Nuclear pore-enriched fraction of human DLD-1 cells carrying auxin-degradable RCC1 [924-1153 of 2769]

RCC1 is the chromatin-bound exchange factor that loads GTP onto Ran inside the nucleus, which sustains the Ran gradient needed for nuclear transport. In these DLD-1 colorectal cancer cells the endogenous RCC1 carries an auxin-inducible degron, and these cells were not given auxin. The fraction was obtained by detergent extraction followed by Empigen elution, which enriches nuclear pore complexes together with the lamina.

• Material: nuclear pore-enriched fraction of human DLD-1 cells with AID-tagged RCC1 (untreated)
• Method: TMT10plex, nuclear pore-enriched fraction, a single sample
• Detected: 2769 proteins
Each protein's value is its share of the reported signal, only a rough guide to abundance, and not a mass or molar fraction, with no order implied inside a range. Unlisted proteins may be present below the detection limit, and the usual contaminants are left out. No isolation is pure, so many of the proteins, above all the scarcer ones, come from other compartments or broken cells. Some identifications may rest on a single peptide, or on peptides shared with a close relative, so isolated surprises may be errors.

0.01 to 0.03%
gene,protein_name,usual_location
ABCF2,ATP-binding cassette sub-family F member 2,
ACTG1,"Actin, cytoplasmic 2",cytoplasm and cytoskeleton
ACTR5,Actin-related protein 5,nucleus and cytoplasm
AKAP17A,A-kinase anchor protein 17A,nucleus
ANAPC7,Anaphase-promoting complex subunit 7,cytoplasm and cytoskeleton
ANKRD11,Ankyrin repeat domain-containing protein 11,nucleus
ARHGAP21,Rho GTPase-activating protein 21,Golgi and cell junction
ATP6V1B2,"V-type proton ATPase subunit B, brain isoform",apical cell membrane and melanosome
BAZ2A,Bromodomain adjacent to zinc finger domain protein 2A,nucleus and nucleolus
BICRA,BRD4-interacting chromatin-remodeling complex-associated protein,nucleus
BRD1,Bromodomain-containing protein 1,nucleus and chromosome
BRD7,Bromodomain-containing protein 7,nucleus and chromosome
BRD9,Bromodomain-containing protein 9,nucleus
BTAF1,TATA-binding protein-associated factor 172,nucleus
CACTIN,Splicing factor Cactin,nucleus and cytoplasm
CALR,Calreticulin,endoplasmic reticulum and cytoplasm
CBFB,Core-binding factor subunit beta,nucleus
CBX4,E3 SUMO-protein ligase CBX4,nucleus
CCAR1,Cell division cycle and apoptosis regulator protein 1,cytoplasm and perinuclear region
CCDC50,Coiled-coil domain-containing protein 50,cytoplasm
CCNK,Cyclin-K,nucleus
CCT3,T-complex protein 1 subunit gamma,cytoplasm
CCT7,T-complex protein 1 subunit eta,cytoplasm
CDC42BPG,Serine/threonine-protein kinase MRCK gamma,cytoplasm
CDK1,Cyclin-dependent kinase 1,nucleus and cytoplasm
CEP192,Centrosomal protein of 192 kDa,cytoplasm and cytoskeleton
CEP250,Centrosome-associated protein CEP250,cytoplasm and perinuclear region
CFL1,Cofilin-1,nucleus and cytoplasm
CLP1,Polyribonucleotide 5'-hydroxyl-kinase Clp1,nucleus
CLTB,Clathrin light chain B,cytoplasmic vesicle membrane and membrane
COBL,Protein cordon-bleu,cell membrane and cytoplasm
COLGALT1,Procollagen galactosyltransferase 1,endoplasmic reticulum
CRNKL1,Crooked neck-like protein 1,nucleus
CSNK1A1,Casein kinase I isoform alpha,cytoplasm and cytoskeleton
CSTF2,Cleavage stimulation factor subunit 2,nucleus
CSTF2T,Cleavage stimulation factor subunit 2 tau variant,nucleus
CUL1,Cullin-1,
CWC15,Spliceosome-associated protein CWC15 homolog,nucleus
CXADR,Coxsackievirus and adenovirus receptor,cell membrane and basolateral cell membrane
CXXC1,CXXC-type zinc finger protein 1,nucleus
DCAF13,DDB1- and CUL4-associated factor 13,nucleus and nucleolus
DDX41,Probable ATP-dependent RNA helicase DDX41,nucleus and cytoplasm
DDX54,ATP-dependent RNA helicase DDX54,nucleus and nucleolus
DHX16,Pre-mRNA-splicing factor ATP-dependent RNA helicase DHX16,nucleus and nucleoplasm
DHX57,Putative ATP-dependent RNA helicase DHX57,
DHX8,ATP-dependent RNA helicase DHX8,nucleus
DIS3,Exosome complex exonuclease RRP44,cytoplasm and nucleus
DNAJA2,DnaJ homolog subfamily A member 2,membrane
EEFSEC,Selenocysteine-specific elongation factor,cytoplasm and nucleus
EHMT2,Histone-lysine N-methyltransferase EHMT2,nucleus and chromosome
EIF3B,Eukaryotic translation initiation factor 3 subunit B,cytoplasm and stress granule
ELAVL1,ELAV-like protein 1,cytoplasm and nucleus
EMSY,BRCA2-interacting transcriptional repressor EMSY,nucleus
EPB41L5,Band 4.1-like protein 5,cytoplasm and cell junction
EPC2,Enhancer of polycomb homolog 2,nucleus
EPS8L3,Epidermal growth factor receptor kinase substrate 8-like protein 3,cytoplasm
EXOSC3,Exosome complex component RRP40,cytoplasm and nucleus
EXOSC7,Exosome complex component RRP42,nucleus and nucleolus
EXOSC9,Exosome complex component RRP45,cytoplasm and nucleus
FAM83H,Protein FAM83H,cytoplasm and cytoskeleton
FARSA,Phenylalanine--tRNA ligase alpha subunit,cytoplasm
FNBP4,Formin-binding protein 4,
FNDC3A,Fibronectin type-III domain-containing protein 3A,Golgi
FOSL2,Fos-related antigen 2,nucleus
GLIPR2,Golgi-associated plant pathogenesis-related protein 1,Golgi
GNB1,Guanine nucleotide-binding protein G(I)/G(S)/G(T) subunit beta-1,
GNB2,Guanine nucleotide-binding protein G(I)/G(S)/G(T) subunit beta-2,cytoplasm and perinuclear region
GPATCH8,G patch domain-containing protein 8,
GSK3B,Glycogen synthase kinase-3 beta,cytoplasm and nucleus
GTF2E2,Transcription initiation factor IIE subunit beta,nucleus
GTF2F2,General transcription factor IIF subunit 2,nucleus
HIRA,Protein HIRA,nucleus and pml body
HMMR,Hyaluronan mediated motility receptor,cell surface and cytoplasm
HNRNPDL,Heterogeneous nuclear ribonucleoprotein D-like,nucleus and cytoplasm
HSDL2,Hydroxysteroid dehydrogenase-like protein 2,peroxisome and mitochondrion
IBTK,Inhibitor of Bruton tyrosine kinase,cytoplasm and membrane
INO80,Chromatin-remodeling ATPase INO80,cytoplasm and nucleus
ISOC1,Isochorismatase domain-containing protein 1,
KANSL1,KAT8 regulatory NSL complex subunit 1,nucleus and chromosome
KDM5B,Lysine-specific demethylase 5B,nucleus
KIDINS220,Kinase D-interacting substrate of 220 kDa,membrane and late endosome
KIF21A,Kinesin-like protein KIF21A,cytoplasm and cytoskeleton
KIN,DNA/RNA-binding protein KIN17,nucleus and cytoplasm
KMT2A,Histone-lysine N-methyltransferase 2A,nucleus
KMT2C,Histone-lysine N-methyltransferase 2C,nucleus
KMT2D,Histone-lysine N-methyltransferase 2D,nucleus
LAMA3,Laminin subunit alpha-3,secreted and extracellular space
LARS1,"Leucine--tRNA ligase, cytoplasmic",cytoplasm
LASP1,LIM and SH3 domain protein 1,cytoplasm and cell cortex
LIMCH1,LIM and calponin homology domains-containing protein 1,cytoplasm and cytoskeleton
LIN7C,Protein lin-7 homolog C,cell membrane and basolateral cell membrane
LLGL1,Lethal(2) giant larvae protein homolog 1,early endosome membrane and Golgi
LRCH1,Leucine-rich repeat and calponin homology domain-containing protein 1,cytoplasm
LRRC47,Leucine-rich repeat-containing protein 47,
LYN,Tyrosine-protein kinase Lyn,cell membrane and nucleus
MACROH2A1,Core histone macro-H2A.1,nucleus and chromosome
MAK16,Protein MAK16 homolog,nucleus and nucleolus
MEAF6,Chromatin modification-related protein MEAF6,nucleus and nucleolus
MED15,Mediator of RNA polymerase II transcription subunit 15,cytoplasm and nucleus
MED20,Mediator of RNA polymerase II transcription subunit 20,nucleus
MIDEAS,Mitotic deacetylase-associated SANT domain protein,nucleus
MINK1,Misshapen-like kinase 1,cytoplasm and postsynaptic density
MTHFD2,"Bifunctional methylenetetrahydrofolate dehydrogenase/cyclohydrolase, mitochondrial",mitochondrion
MUC5AC,Mucin-5AC,secreted
MYADM,Myeloid-associated differentiation marker,membrane
MYO5A,Unconventional myosin-Va,
MYO5C,Unconventional myosin-Vc,
NCBP3,Nuclear cap-binding protein subunit 3,nucleus and cytoplasm
NFXL1,NF-X1-type zinc finger protein NFXL1,membrane
NHERF1,Na(+)/H(+) exchange regulatory cofactor NHE-RF1,cytoplasm and apical cell membrane
NHSL1,NHS-like protein 1,
NOL7,U3 small nucleolar RNA-associated protein NOL7,nucleus and nucleolus
NSD2,Histone-lysine N-methyltransferase NSD2,nucleus and chromosome
NSMCE4A,Non-structural maintenance of chromosomes element 4 homolog A,nucleus and chromosome
NSRP1,Nuclear speckle splicing regulatory protein 1,nucleus
NUP42,Nucleoporin NUP42,nucleus and nuclear pore complex
ODF2,Outer dense fiber protein 2,cytoplasm and cytoskeleton
PACSIN3,Protein kinase C and casein kinase substrate in neurons protein 3,cytoplasm and cell membrane
PDAP1,28 kDa heat- and acid-stable phosphoprotein,
PDLIM2,PDZ and LIM domain protein 2,cytoplasm and nucleus
PES1,Pescadillo homolog,nucleus and nucleolus
PHC2,Polyhomeotic-like protein 2,nucleus
PHGDH,D-3-phosphoglycerate dehydrogenase,
PHLDB1,Pleckstrin homology-like domain family B member 1,
PHRF1,PHD and RING finger domain-containing protein 1,
PIN4,Peptidyl-prolyl cis-trans isomerase NIMA-interacting 4,nucleus and nucleolus
PLOD1,"Procollagen-lysine,2-oxoglutarate 5-dioxygenase 1",rough endoplasmic reticulum membrane
PODXL,Podocalyxin,apical cell membrane and cell projection
POGLUT1,Protein O-glucosyltransferase 1,endoplasmic reticulum
POLR1C,DNA-directed RNA polymerases I and III subunit RPAC1,nucleus and nucleolus
POLR1F,DNA-directed RNA polymerase I subunit RPA43,nucleus and nucleolus
POLR2B,DNA-directed RNA polymerase II subunit RPB2,nucleus
PPFIBP1,Liprin-beta-1,cytoplasm and cell cortex
PPIF,"Peptidyl-prolyl cis-trans isomerase F, mitochondrial",mitochondrion
PPIL2,RING-type E3 ubiquitin-protein ligase PPIL2,nucleus
PPIL4,Peptidyl-prolyl cis-trans isomerase-like 4,nucleus
PPP1R12C,Protein phosphatase 1 regulatory subunit 12C,cytoplasm and cytoskeleton
PPWD1,Peptidylprolyl isomerase domain and WD repeat-containing protein 1,nucleus
PQBP1,Polyglutamine-binding protein 1,nucleus and cytoplasmic granule
PRC1,Protein regulator of cytokinesis 1,nucleus and cytoplasm
PRNP,Major prion protein,cell membrane and Golgi
PRPF31,U4/U6 small nuclear ribonucleoprotein Prp31,nucleus and cajal body
PRPF38A,Pre-mRNA-splicing factor 38A,nucleus
PRRC2A,Protein PRRC2A,cytoplasm and nucleus
PTBP3,Polypyrimidine tract-binding protein 3,
PTPN2,Tyrosine-protein phosphatase non-receptor type 2,endoplasmic reticulum and nucleus
PTPN6,Tyrosine-protein phosphatase non-receptor type 6,cytoplasm and nucleus
PTPRU,Receptor-type tyrosine-protein phosphatase U,cell junction and cell membrane
PWP1,Periodic tryptophan protein 1 homolog,nucleus and nucleolus
RALGAPB,Ral GTPase-activating protein subunit beta,
RB1,Retinoblastoma-associated protein,nucleus and cytoplasm
RBM22,Pre-mRNA-splicing factor RBM22,nucleus and cytoplasm
RBM6,RNA-binding protein 6,nucleus
RBM8A,RNA-binding protein 8A,nucleus and cytoplasm
RBMXL1,"RNA binding motif protein, X-linked-like-1",nucleus
RFC4,Replication factor C subunit 4,nucleus
RNF2,E3 ubiquitin-protein ligase RING2,nucleus and cytoplasm
RPL11,Large ribosomal subunit protein uL5,nucleus and nucleolus
RPL24,Large ribosomal subunit protein eL24,cytoplasm
RPL7A,Large ribosomal subunit protein eL8,cytoplasm
RPLP0,Large ribosomal subunit protein uL10,nucleus and cytoplasm
RPLP2,Large ribosomal subunit protein P2,
RPS12,Small ribosomal subunit protein eS12,cytoplasm and nucleus
RPS14,Small ribosomal subunit protein uS11,cytoplasm and nucleus
RPS23,Small ribosomal subunit protein uS12,cytoplasm and cytosol
RPS4X,"Small ribosomal subunit protein eS4, X isoform",cytoplasm and nucleus
RRP12,RRP12-like protein,nucleus and nucleolus
RSBN1,Lysine-specific demethylase 9,nucleus
S100A10,Protein S100-A10,
SATB2,DNA-binding protein SATB2,nucleus
SETX,Probable helicase senataxin,nucleus and nucleoplasm
SF3A2,Splicing factor 3A subunit 2,nucleus
SFSWAP,"Splicing factor, suppressor of white-apricot homolog",nucleus
SH3PXD2B,SH3 and PX domain-containing protein 2B,cytoplasm and cell projection
SHROOM2,Protein Shroom2,apical cell membrane and cell junction
SLAIN2,SLAIN motif-containing protein 2,cytoplasm and cytoskeleton
SLC12A2,Solute carrier family 12 member 2,basolateral cell membrane
SMARCD2,SWI/SNF-related matrix-associated actin-dependent regulator of chromatin subfamily D member 2,nucleus
SMNDC1,Survival of motor neuron-related-splicing factor 30,nucleus and cajal body
SNRNP27,U4/U6.U5 small nuclear ribonucleoprotein 27 kDa protein,nucleus
SNRPB,Small nuclear ribonucleoprotein-associated proteins B and B',cytoplasm and cytosol
SNRPD2,Small nuclear ribonucleoprotein Sm D2,cytoplasm and cytosol
SNRPF,Small nuclear ribonucleoprotein F,cytoplasm and cytosol
SNU13,NHP2-like protein 1,nucleus and nucleolus
SORBS2,Sorbin and SH3 domain-containing protein 2,cytoplasm and perinuclear region
SPAST,Spastin,membrane and endoplasmic reticulum
SPOUT1,28S rRNA (uridine-N(3))-methyltransferase,cytoplasm and cytoskeleton
SPTY2D1,Protein SPT2 homolog,nucleus and nucleolus
SRPRA,Signal recognition particle receptor subunit alpha,endoplasmic reticulum
SUPV3L1,"ATP-dependent RNA helicase SUPV3L1, mitochondrial",nucleus and mitochondrion
SUV39H2,Histone-lysine N-methyltransferase SUV39H2,nucleus and chromosome
SYTL2,Synaptotagmin-like protein 2,cytoplasm and cell membrane
TAF2,Transcription initiation factor TFIID subunit 2,nucleus
TARS1,"Threonine--tRNA ligase 1, cytoplasmic",cytoplasm
TAX1BP1,Tax1-binding protein 1,cytoplasm and mitochondrion
TFCP2,Alpha-globin transcription factor CP2,nucleus
TFRC,Transferrin receptor protein 1,cell membrane and melanosome
TLK1,Serine/threonine-protein kinase tousled-like 1,nucleus
TLK2,Serine/threonine-protein kinase tousled-like 2,nucleus and nucleoplasm
TLN1,Talin-1,cell projection and ruffle membrane
TMA16,Translation machinery-associated protein 16,nucleus
TMEM43,Transmembrane protein 43,endoplasmic reticulum and nucleus
TOR1AIP1,Torsin-1A-interacting protein 1,nucleus
TRIM15,E3 ubiquitin-protein ligase TRIM15,cytoplasm and nucleus
TTF2,Transcription termination factor 2,cytoplasm and nucleus
TUBB6,Tubulin beta-6 chain,cytoplasm and cytoskeleton
TUBGCP3,Gamma-tubulin complex component 3,cytoplasm and cytoskeleton
TWF1,Twinfilin-1,cytoplasm and cytoskeleton
UBN1,Ubinuclein-1,nucleus and nucleoplasm
UBN2,Ubinuclein-2,
UHRF2,E3 ubiquitin-protein ligase UHRF2,nucleus and chromosome
UIMC1,BRCA1-A complex subunit RAP80,nucleus
UPF1,Regulator of nonsense transcripts 1,cytoplasm and p-body
USP36,Ubiquitin carboxyl-terminal hydrolase 36,nucleus and nucleolus
UTP3,Something about silencing protein 10,nucleus and nucleolus
UTP6,U3 small nucleolar RNA-associated protein 6 homolog,nucleus and nucleolus
UTRN,Utrophin,postsynaptic cell membrane and cytoplasm
WAC,WW domain-containing adapter protein with coiled-coil,nucleus
WASL,Actin nucleation-promoting factor WASL,cytoplasm and cytoskeleton
WDR11,WD repeat-containing protein 11,cytoplasm and cytoskeleton
WIPF2,WAS/WASL-interacting protein family member 2,cytoplasm and cytoskeleton
XRN1,5'-3' exoribonuclease 1,cytoplasm
YTHDF3,YTH domain-containing family protein 3,cytoplasm and cytosol
ZBTB7B,Zinc finger and BTB domain-containing protein 7B,nucleus
ZDHHC5,Palmitoyltransferase ZDHHC5,cell membrane and synapse
ZFC3H1,Zinc finger C3H1 domain-containing protein,nucleus
ZHX2,Zinc fingers and homeoboxes protein 2,nucleus
ZNF326,DBIRD complex subunit ZNF326,nucleus
ZNF516,Zinc finger protein 516,nucleus
ZNF609,Zinc finger protein 609,nucleus